**NOC2L, NOC2 like nucleolar associated transcriptional repressor, Chlorocebus sabaeus [A0A0D9S903]**

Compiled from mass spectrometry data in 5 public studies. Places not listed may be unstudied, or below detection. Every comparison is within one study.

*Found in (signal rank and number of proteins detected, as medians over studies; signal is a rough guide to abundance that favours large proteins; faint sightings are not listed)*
- COS-7 cells | no. 1100 of 7900 (1 study)
- Vero E6 cells | no. 1100 of 5100 (2 studies, 350 to 1900)
- Vero E6 cells (Chlorocebus sabaeus with Severe acute respiratory syndrome coronavirus 2) | no. 1600 of 4400 (3 studies, 560 to 1600)

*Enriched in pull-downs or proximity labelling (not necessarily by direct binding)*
- anti-GFP pull-downs from transfected COS7 cells | GFP-Rac1 Q61L pull-down vs GFP alone | 6.9× (n=3)
- anti-GFP pull-downs from transfected COS7 cells | GFP-Rac1 P29S/Q61L pull-down vs GFP alone | 4.1× (n=3)